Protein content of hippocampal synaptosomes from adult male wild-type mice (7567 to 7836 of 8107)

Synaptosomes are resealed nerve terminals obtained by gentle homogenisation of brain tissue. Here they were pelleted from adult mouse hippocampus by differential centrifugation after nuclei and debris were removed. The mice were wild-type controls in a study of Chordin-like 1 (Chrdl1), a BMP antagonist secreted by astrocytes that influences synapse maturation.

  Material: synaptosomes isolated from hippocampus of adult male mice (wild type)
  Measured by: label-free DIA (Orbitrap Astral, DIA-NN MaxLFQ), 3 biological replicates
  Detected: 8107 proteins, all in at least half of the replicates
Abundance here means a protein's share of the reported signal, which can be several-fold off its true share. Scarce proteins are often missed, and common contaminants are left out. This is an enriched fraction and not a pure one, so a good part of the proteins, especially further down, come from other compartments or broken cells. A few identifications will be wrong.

gene,protein_name,share (ppm),found_in,known_location
Cc2d2a,Coiled-coil and C2 domain-containing protein 2A,0.23,2/3,cytoplasm and cytoskeleton
Fip1l1,Pre-mRNA 3'-end-processing factor FIP1,0.23,3/3,nucleus
Mterf4,"Transcription termination factor 4, mitochondrial",0.23,3/3,mitochondrion
Tmem151b,Transmembrane protein 151B,0.23,3/3,membrane
Rdh10,Retinol dehydrogenase 10,0.23,3/3,microsome membrane and endoplasmic reticulum
Trim35,E3 ubiquitin-protein ligase TRIM35,0.23,3/3,cytoplasm and nucleus
Mex3d,RNA-binding protein MEX3D,0.23,3/3,cytoplasm and nucleus
Recql,ATP-dependent DNA helicase Q1,0.23,3/3,nucleus
B9d1,B9 domain-containing protein 1,0.23,3/3,cytoplasm and cytoskeleton
Rbfox2,RNA binding protein fox-1 homolog 2,0.23,2/3,nucleus and cytoplasm
Apoa2,Apolipoprotein A-II,0.23,3/3,secreted
Fam193b,Protein FAM193B,0.23,2/3,cytoplasm and nucleus
Mettl2,tRNA N(3)-cytidine methyltransferase METTL2,0.23,2/3,cytoplasm
Rnaseh1,Ribonuclease H1,0.23,2/3,cytoplasm
Adnp,Activity-dependent neuroprotector homeobox protein,0.23,2/3,nucleus and chromosome
Ube2e2,Ubiquitin-conjugating enzyme E2 E2,0.23,3/3,
Ybx3,Y-box-binding protein 3,0.22,3/3,cytoplasm and nucleus
Dido1,Death-inducer obliterator 1,0.22,2/3,cytoplasm and nucleus
Tnip1,TNFAIP3-interacting protein 1,0.22,3/3,cytoplasm and nucleus
Dnajc14,DnaJ homolog subfamily C member 14,0.22,3/3,endoplasmic reticulum
Atf2,Cyclic AMP-dependent transcription factor ATF-2,0.22,3/3,nucleus and cytoplasm
Prdm8,PR domain zinc finger protein 8,0.22,3/3,nucleus
Fgd6,"FYVE, RhoGEF and PH domain-containing protein 6",0.22,2/3,cytoplasm and cytoskeleton
Dok7,Protein Dok-7,0.22,2/3,cell membrane and synapse
Abl1,Tyrosine-protein kinase ABL1,0.22,3/3,cytoplasm and cytoskeleton
Emc9,ER membrane protein complex subunit 9,0.22,3/3,endoplasmic reticulum
Chic2,Cysteine-rich hydrophobic domain-containing protein 2,0.22,3/3,membrane and Golgi
Tmem271rt,"Transmembrane 217, retrotransposed",0.22,3/3,
Ptpn13,Tyrosine-protein phosphatase non-receptor type 13,0.22,2/3,cytoplasm and cytoskeleton
Vps37d,Vacuolar protein sorting-associated protein 37D,0.22,2/3,late endosome membrane
Otof,Otoferlin,0.22,3/3,cytoplasmic vesicle and secretory vesicle
Hebp2,Heme-binding protein 2,0.22,3/3,cytoplasm and mitochondrion
Nol6,Nucleolar protein 6,0.21,3/3,nucleus and nucleolus
Nubp1,Cytosolic Fe-S cluster assembly factor NUBP1,0.21,3/3,cytoplasm and nucleus
Ttc13,,0.21,3/3,
Tsr1,Pre-rRNA-processing protein TSR1 homolog,0.21,2/3,nucleus and nucleolus
Ppil2,RING-type E3 ubiquitin-protein ligase PPIL2,0.21,3/3,nucleus
Vrk1,Serine/threonine-protein kinase VRK1,0.21,3/3,nucleus and cytoplasm
Bcar3,Breast cancer anti-estrogen resistance protein 3 homolog,0.21,3/3,cytoplasm and cell junction
Chchd4,Mitochondrial intermembrane space import and assembly protein 40,0.21,3/3,mitochondrion
Tnfaip3,Tumor necrosis factor alpha-induced protein 3,0.21,3/3,cytoplasm and nucleus
Tmem59,Transmembrane protein 59,0.21,3/3,late endosome membrane and lysosome
Mt3,Metallothionein-3,0.21,3/3,
Lrp6,Low-density lipoprotein receptor-related protein 6,0.21,3/3,cell membrane and endoplasmic reticulum
Ciao2a,Cytosolic iron-sulfur assembly component 2A,0.21,3/3,cytoplasm
Bloc1s3,Biogenesis of lysosome-related organelles complex 1 subunit 3,0.2,3/3,cytoplasm
Rgs3,Regulator of G-protein signaling 3,0.2,3/3,cytoplasm and cell membrane
Ighg3,,0.2,2/3,
Tpbgl,Trophoblast glycoprotein-like,0.2,3/3,membrane
Rai14,Ankycorbin,0.2,3/3,cytoplasm and cytoskeleton
Btbd10,BTB/POZ domain-containing protein 10,0.2,3/3,nucleus and cytoplasm
Zc3hav1,Zinc finger CCCH-type antiviral protein 1,0.2,3/3,cytoplasm and nucleus
Rpusd1,RNA pseudouridylate synthase domain-containing protein 1,0.2,3/3,
Akr1c18,Aldo-keto reductase family 1 member C18,0.2,2/3,cytoplasm
St6galnac4,"Alpha-N-acetyl-neuraminyl-2,3-beta-galactosyl-1,3-N-acetyl-galactosaminide alpha-2,6-sialyltransferase",0.2,3/3,Golgi
Ext2,Exostosin-2,0.2,3/3,Golgi and endoplasmic reticulum
Epm2a,Laforin,0.2,2/3,cytoplasm and endoplasmic reticulum
Chuk,Inhibitor of nuclear factor kappa-B kinase subunit alpha,0.2,3/3,cytoplasm and nucleus
Aven,Cell death regulator Aven,0.2,3/3,endomembrane system
Taf6l,TAF6-like RNA polymerase II p300/CBP-associated factor-associated factor 65 kDa subunit 6L,0.2,2/3,nucleus
Cast,Calpastatin,0.2,3/3,
Dxo,Decapping and exoribonuclease protein,0.2,3/3,nucleus
Tbc1d32,Protein broad-minded,0.2,3/3,cytoplasm and cell projection
Trip10,Cdc42-interacting protein 4,0.2,3/3,cytoplasm and cytoskeleton
Ccdc28b,Coiled-coil domain-containing protein 28B,0.2,3/3,cytoplasm and cytoskeleton
Fgf2,Fibroblast growth factor 2,0.19,2/3,secreted and nucleus
Coq2,"4-hydroxybenzoate polyprenyltransferase, mitochondrial",0.19,2/3,mitochondrion
Trim56,E3 ubiquitin-protein ligase TRIM56,0.19,3/3,cytoplasm
Ralyl,RNA-binding Raly-like protein,0.19,2/3,
Amer3,APC membrane recruitment protein 3,0.19,3/3,cell membrane
Lpin1,Phosphatidate phosphatase LPIN1,0.19,3/3,mitochondrion and cytoplasm
Drosha,Ribonuclease 3,0.19,2/3,nucleus and nucleolus
Ap5m1,AP-5 complex subunit mu-1,0.19,3/3,cytoplasm and cytosol
Tcn2,Transcobalamin-2,0.19,3/3,secreted
Mdn1,,0.19,3/3,
Tle1,Transducin-like enhancer protein 1,0.19,3/3,nucleus and cytoplasm
Dctpp1,dCTP pyrophosphatase 1,0.19,3/3,cytoplasm and cytosol
Ppp1r10,Serine/threonine-protein phosphatase 1 regulatory subunit 10,0.19,2/3,nucleus and chromosome
Polg,DNA polymerase subunit gamma-1,0.19,3/3,mitochondrion
Eral1,"GTPase Era, mitochondrial",0.18,3/3,mitochondrion
Mindy4,Probable ubiquitin carboxyl-terminal hydrolase MINDY-4,0.18,3/3,
Zcchc17,Zinc finger CCHC domain-containing protein 17,0.18,3/3,nucleus and nucleolus
Klhl29,Kelch-like protein 29,0.18,3/3,
Tmed1,Transmembrane emp24 domain-containing protein 1,0.18,3/3,cell membrane and endoplasmic reticulum
Vwa5b1,von Willebrand factor A domain-containing protein 5B1,0.18,3/3,secreted
Axin1,Axin-1,0.18,3/3,cytoplasm and nucleus
Tprn,Taperin,0.18,3/3,cell projection and stereocilium
Reep6,Receptor expression-enhancing protein 6,0.18,3/3,endoplasmic reticulum and cytoplasmic vesicle
Bod1,Biorientation of chromosomes in cell division protein 1,0.18,2/3,cytoplasm and cytoskeleton
Thoc6,THO complex subunit 6 homolog,0.18,3/3,nucleus
Fbxl3,F-box/LRR-repeat protein 3,0.18,2/3,nucleus and cytoplasm
Adgre5,Adhesion G protein-coupled receptor E5,0.18,3/3,cell membrane and secreted
Fmc1,Protein FMC1 homolog,0.18,3/3,mitochondrion
Dhx16,,0.18,3/3,
Smarcd3,SWI/SNF-related matrix-associated actin-dependent regulator of chromatin subfamily D member 3,0.17,3/3,nucleus
Slx9,Ribosome biogenesis protein SLX9 homolog,0.17,2/3,nucleus and nucleolus
B3galt1,"Beta-1,3-galactosyltransferase 1",0.17,3/3,Golgi
Ttbk2,Tau-tubulin kinase 2,0.17,3/3,cell projection and cilium
Slc6a5,Sodium- and chloride-dependent glycine transporter 2,0.17,3/3,cell membrane
Dnajc4,DnaJ homolog subfamily C member 4,0.17,3/3,membrane
Klhdc4,Kelch domain-containing protein 4,0.17,2/3,
Unc93b1,Protein unc-93 homolog B1,0.17,3/3,endoplasmic reticulum and endosome
Yap1,Transcriptional coactivator YAP1,0.17,3/3,cytoplasm and nucleus
Gm45062,Predicted gene 45062,0.17,2/3,
Katnip,Katanin-interacting protein,0.17,2/3,cytoplasm and cytoskeleton
Ddx50,ATP-dependent RNA helicase DDX50,0.17,2/3,nucleus and nucleolus
Afap1l2,Actin filament-associated protein 1-like 2,0.17,2/3,cytoplasm
Shroom1,Protein Shroom1,0.17,3/3,cytoplasm and cytoskeleton
Zmiz1,Zinc finger MIZ domain-containing protein 1,0.17,3/3,nucleus and nucleoplasm
Rtf2,Replication termination factor 2,0.16,3/3,chromosome
BC004004,cDNA sequence BC004004,0.16,3/3,
Cyth4,Cytohesin-4,0.16,3/3,cell membrane
Pknox2,Homeobox protein PKNOX2,0.16,2/3,nucleus
Gjb1,Gap junction beta-1 protein,0.16,2/3,cell membrane and cell junction
Crnkl1,Crooked neck-like protein 1,0.16,3/3,nucleus
Htr3a,5-hydroxytryptamine receptor 3A,0.16,3/3,postsynaptic cell membrane and cell membrane
B3gat1,Galactosylgalactosylxylosylprotein 3-beta-glucuronosyltransferase 1,0.16,3/3,Golgi and secreted
Ints14,Integrator complex subunit 14,0.16,3/3,nucleus
Ssx2ip,Afadin- and alpha-actinin-binding protein,0.16,2/3,cell junction and adherens junction
Prpf18,Pre-mRNA-splicing factor 18,0.16,3/3,nucleus
Klhl15,Kelch-like protein 15,0.16,3/3,nucleus
Wrap73,WD repeat-containing protein WRAP73,0.16,3/3,cytoplasm and cytoskeleton
Ercc2,General transcription and DNA repair factor IIH helicase subunit XPD,0.16,3/3,nucleus and cytoplasm
Rassf5,Ras association domain-containing protein 5,0.16,3/3,cytoplasm and cytoskeleton
Gramd2b,GRAM domain-containing protein 2B,0.16,3/3,
Trip6,Thyroid receptor-interacting protein 6,0.16,2/3,cytoplasm and cytoskeleton
Uba7,Ubiquitin-like modifier-activating enzyme 7,0.16,2/3,cytoplasm and nucleus
Icam1,Intercellular adhesion molecule 1,0.16,3/3,membrane
Carnmt1,Carnosine N-methyltransferase,0.16,3/3,cytoplasm and cytosol
Tmem53,Transmembrane protein 53,0.16,3/3,nucleus
Rac2,Ras-related C3 botulinum toxin substrate 2,0.15,3/3,cytoplasm and membrane
Nhp2,H/ACA ribonucleoprotein complex subunit 2,0.15,2/3,nucleus and nucleolus
Mdm1,Nuclear protein MDM1,0.15,3/3,nucleus and cytoplasm
Fez2,Fasciculation and elongation protein zeta-2,0.15,2/3,
Synm,Synemin,0.15,2/3,cytoplasm and cytoskeleton
Ngfr,Tumor necrosis factor receptor superfamily member 16,0.15,3/3,cell membrane and cytoplasm
Dhx33,ATP-dependent RNA helicase DHX33,0.15,2/3,nucleus and nucleolus
Cnot8,CCR4-NOT transcription complex subunit 8,0.15,2/3,cytoplasm and nucleus
B4galt6,"Beta-1,4-galactosyltransferase 6",0.15,3/3,Golgi
Med14,Mediator of RNA polymerase II transcription subunit 14,0.15,3/3,nucleus
Hcn4,Potassium/sodium hyperpolarization-activated cyclic nucleotide-gated channel 4,0.15,3/3,cell membrane
Ogfod3,2-oxoglutarate and iron-dependent oxygenase domain-containing protein 3,0.15,2/3,membrane
Anapc10,Anaphase-promoting complex subunit 10,0.15,2/3,
Nup58,Nucleoporin p58/p45,0.15,2/3,nucleus and nuclear pore complex
Sgcz,Zeta-sarcoglycan,0.15,3/3,cell membrane and sarcolemma
Slc4a5,Electrogenic sodium bicarbonate cotransporter 4,0.15,2/3,apical cell membrane and basolateral cell membrane
Bcl9,B-cell CLL/lymphoma 9 protein,0.15,2/3,nucleus
Rnf5,E3 ubiquitin-protein ligase RNF5,0.15,3/3,cell membrane and mitochondrion
Jtb,Protein JTB,0.15,2/3,membrane and mitochondrion
Blnk,B-cell linker protein,0.15,2/3,cytoplasm and cell membrane
Alg12,"Dol-P-Man:Man(7)GlcNAc(2)-PP-Dol alpha-1,6-mannosyltransferase",0.15,3/3,endoplasmic reticulum
Uri1,Unconventional prefoldin RPB5 interactor,0.15,3/3,nucleus and cytoplasm
Rpp25l,Ribonuclease P protein subunit p25-like protein,0.14,2/3,nucleus
Smad1,Mothers against decapentaplegic homolog 1,0.14,3/3,cytoplasm and nucleus
Cd14,Monocyte differentiation antigen CD14,0.14,3/3,cell membrane and secreted
Rwdd2b,RWD domain-containing protein 2B,0.14,3/3,
Rnd2,Rho-related GTP-binding protein RhoN,0.14,3/3,cytoplasmic vesicle and secretory vesicle
Fyco1,FYVE and coiled-coil domain-containing protein 1,0.14,3/3,cytoplasmic vesicle and autophagosome
Pign,GPI ethanolamine phosphate transferase 1,0.14,3/3,endoplasmic reticulum
Pkia,cAMP-dependent protein kinase inhibitor alpha,0.14,3/3,
Ftsj1,tRNA (cytidine(32)/guanosine(34)-2'-O)-methyltransferase,0.14,2/3,cytoplasm and nucleus
Spire2,Protein spire homolog 2,0.14,3/3,cytoplasm and cytoskeleton
Thrsp,Thyroid hormone-inducible hepatic protein,0.14,3/3,nucleus and cytoplasm
Slc17a8,Vesicular glutamate transporter 3,0.14,3/3,cytoplasmic vesicle and secretory vesicle
Timp3,Metalloproteinase inhibitor 3,0.14,3/3,secreted and extracellular space
Efcab14,EF-hand calcium-binding domain-containing protein 14,0.14,3/3,
Itga4,Integrin alpha-4,0.14,3/3,membrane
Alkbh3,Alpha-ketoglutarate-dependent dioxygenase alkB homolog 3,0.14,3/3,nucleus and cytoplasm
Fktn,Ribitol-5-phosphate transferase FKTN,0.14,2/3,Golgi and cytoplasm
Pold2,DNA polymerase delta subunit 2,0.14,2/3,nucleus
Gpat3,Glycerol-3-phosphate acyltransferase 3,0.14,3/3,endoplasmic reticulum
L3hypdh,Trans-L-3-hydroxyproline dehydratase,0.13,2/3,
Gpatch11,G patch domain-containing protein 11,0.13,2/3,chromosome and centromere
Mbnl1,Muscleblind-like protein 1,0.13,3/3,nucleus and cytoplasm
Rbm10,,0.13,3/3,
Rfc2,Replication factor C subunit 2,0.13,3/3,nucleus
Stk10,Serine/threonine-protein kinase 10,0.13,3/3,cell membrane
Slc25a38,Mitochondrial glycine transporter,0.13,3/3,mitochondrion
Xylt1,Xylosyltransferase 1,0.13,3/3,Golgi
Itgb3,Integrin beta-3,0.13,3/3,cell membrane and cell projection
Nat9,Alpha/beta-tubulin-N-acetyltransferase 9,0.13,2/3,
Sppl2a,Signal peptide peptidase-like 2A,0.13,2/3,late endosome membrane and lysosome
Npr1,Atrial natriuretic peptide receptor 1,0.13,3/3,membrane
Dhx35,,0.13,3/3,
Nop2,28S rRNA (cytosine-C(5))-methyltransferase,0.13,3/3,nucleus and nucleolus
Sema3a,Semaphorin-3A,0.13,3/3,secreted
Tpm2,Tropomyosin beta chain,0.13,2/3,cytoplasm and cytoskeleton
Ahdc1,Transcription factor Gibbin,0.13,2/3,nucleus and chromosome
Cep68,Centrosomal protein of 68 kDa,0.13,3/3,cytoplasm and cytoskeleton
Ints4,Integrator complex subunit 4,0.13,2/3,nucleus and cytoplasm
Kank3,KN motif and ankyrin repeat domain-containing protein 3,0.13,3/3,
Sfswap,"Splicing factor, suppressor of white-apricot homolog",0.13,3/3,nucleus
Shisal1,Protein shisa-like-1,0.13,3/3,membrane
Zbtb20,Zinc finger and BTB domain-containing protein 20,0.13,2/3,nucleus
Adh1,Alcohol dehydrogenase 1,0.13,2/3,cytoplasm
Golim4,Golgi integral membrane protein 4,0.13,3/3,Golgi and endosome membrane
Tor3a,Torsin-3A,0.13,2/3,cytoplasm and endoplasmic reticulum
Sh3yl1,SH3 domain-containing YSC84-like protein 1,0.13,3/3,
Chst10,Carbohydrate sulfotransferase 10,0.13,2/3,Golgi
Kcnv1,Potassium voltage-gated channel subfamily V member 1,0.13,3/3,cell membrane
Ece2/Eef1akmt4-Ece2,Endothelin-converting enzyme 2,0.12,3/3,Golgi and cytoplasmic vesicle
Fgf14,Fibroblast growth factor 14,0.12,3/3,nucleus
Kcnk12,,0.12,2/3,
Fam168b,Myelin-associated neurite-outgrowth inhibitor,0.12,3/3,cytoplasm and perinuclear region
Mrc2,C-type mannose receptor 2,0.12,3/3,membrane
Stoml1,Stomatin-like protein 1,0.12,3/3,membrane and cytoplasmic vesicle
Eml3,Echinoderm microtubule-associated protein-like 3,0.12,2/3,cytoplasm and cytoskeleton
Mfsd8,Major facilitator superfamily domain-containing protein 8,0.12,3/3,endosome membrane and lysosome
Ccn2,CCN family member 2,0.12,2/3,secreted and extracellular space
Gpr101,Probable G-protein coupled receptor 101,0.12,3/3,cell membrane
Zfyve16,Zinc finger FYVE domain-containing protein 16,0.12,3/3,cytoplasm and early endosome membrane
Med24,Mediator of RNA polymerase II transcription subunit 24,0.12,2/3,nucleus
Dvl2,Segment polarity protein dishevelled homolog DVL-2,0.12,2/3,cell membrane and cytoplasm
Rbm15,RNA-binding protein 15,0.12,2/3,nucleus and nucleoplasm
Tmem129,E3 ubiquitin-protein ligase TM129,0.12,3/3,endoplasmic reticulum
Mfsd2a,Sodium-dependent lysophosphatidylcholine symporter 1,0.12,3/3,cell membrane and endoplasmic reticulum
Parp12,Protein mono-ADP-ribosyltransferase PARP12,0.12,3/3,nucleus and Golgi
Rpf2,Ribosome production factor 2 homolog,0.12,2/3,nucleus and nucleolus
Naf1,H/ACA ribonucleoprotein complex non-core subunit NAF1,0.12,3/3,cytoplasm and nucleus
Insyn1,Inhibitory synaptic factor 1,0.12,3/3,postsynaptic density
Med30,Mediator of RNA polymerase II transcription subunit 30,0.12,3/3,nucleus
Pdss2,All trans-polyprenyl-diphosphate synthase PDSS2,0.11,3/3,mitochondrion
Senp2,Sentrin-specific protease 2,0.11,3/3,nucleus and nuclear pore complex
Znf830,Zinc finger protein 830,0.11,2/3,nucleus and chromosome
Flnc,Filamin-C,0.11,3/3,cytoplasm and membrane
Oma1,"Metalloendopeptidase OMA1, mitochondrial",0.11,3/3,mitochondrion
Rpp25,Ribonuclease P protein subunit p25,0.11,2/3,nucleus and nucleolus
Cd99l2,CD99 antigen-like protein 2,0.11,3/3,cell membrane and cell junction
Klc3,Kinesin light chain 3,0.11,3/3,cytoplasm and cytoskeleton
Nup35,Nucleoporin NUP35,0.11,2/3,nucleus and nuclear pore complex
Rsph4a,Radial spoke head protein 4 homolog A,0.11,3/3,cytoplasm and cytoskeleton
St3gal3,"CMP-N-acetylneuraminate-beta-1,4-galactoside alpha-2,3-sialyltransferase",0.11,3/3,membrane and Golgi
Son,Protein SON,0.11,2/3,nucleus
Garre1,,0.11,3/3,
St3gal2,"CMP-N-acetylneuraminate-beta-galactosamide-alpha-2,3-sialyltransferase 2",0.11,3/3,Golgi and secreted
C5,Complement C5,0.11,2/3,secreted and target cell membrane
Cbx6,Chromobox protein homolog 6,0.11,2/3,nucleus and chromosome
Ddx18,ATP-dependent RNA helicase DDX18,0.11,3/3,nucleus and nucleolus
Maf1,Repressor of RNA polymerase III transcription MAF1 homolog,0.1,3/3,nucleus and cytoplasm
Abcb1a,ATP-dependent translocase ABCB1,0.1,2/3,cell membrane and apical cell membrane
Hdac9,Histone deacetylase 9,0.1,2/3,nucleus
Prr12,Proline-rich protein 12,0.1,2/3,nucleus and postsynaptic density
Ntsr2,Neurotensin receptor type 2,0.1,3/3,cell membrane
Yeats4,YEATS domain-containing protein 4,0.1,3/3,nucleus
Thoc2,THO complex subunit 2,0.1,3/3,nucleus and cytoplasm
Pcolce,Procollagen C-endopeptidase enhancer 1,0.1,2/3,secreted
Atxn1l,Ataxin-1-like,0.1,2/3,nucleus and cell projection
Tpst2,Protein-tyrosine sulfotransferase 2,0.1,3/3,Golgi
Tmem147,BOS complex subunit TMEM147,0.1,3/3,endoplasmic reticulum and nucleus
Ag2,Uncharacterized protein C11orf96 homolog,0.1,3/3,cytoplasm
Syt16,Synaptotagmin-16,0.1,3/3,
Mical2,[F-actin]-monooxygenase MICAL2,0.099,3/3,cytoplasm and nucleus
Klhl8,Kelch-like protein 8,0.096,2/3,
Galnt18,Polypeptide N-acetylgalactosaminyltransferase 18,0.096,3/3,Golgi
Derpc,Decreased expression in renal and prostate cancer protein,0.096,3/3,nucleus
Rrn3,RNA polymerase I-specific transcription initiation factor RRN3,0.096,3/3,nucleus and nucleolus
Rgp1,RAB6A-GEF complex partner protein 2,0.094,3/3,cytoplasm and cytosol
Pomt1,Protein O-mannosyl-transferase 1,0.094,3/3,endoplasmic reticulum
D2hgdh,"D-2-hydroxyglutarate dehydrogenase, mitochondrial",0.094,3/3,mitochondrion
Fcrl2,,0.094,2/3,
Ppdpf,Pancreatic progenitor cell differentiation and proliferation factor,0.094,3/3,
Hddc3,"Guanosine-3',5'-bis(diphosphate) 3'-pyrophosphohydrolase MESH1",0.093,2/3,
Gsdmd,Gasdermin-D,0.093,2/3,cytoplasm and cytosol
Creb1,Cyclic AMP-responsive element-binding protein 1,0.093,3/3,nucleus
Slc35e2a,Solute carrier family 35 member E2A,0.093,3/3,membrane
Ddx47,Probable ATP-dependent RNA helicase DDX47,0.092,3/3,nucleus and nucleolus
Il1rapl2,X-linked interleukin-1 receptor accessory protein-like 2,0.092,3/3,membrane
Khdc4,KH homology domain-containing protein 4,0.092,3/3,nucleus and cytoplasm
Fbxo30,F-box only protein 30,0.091,2/3,
Kctd12b,,0.091,3/3,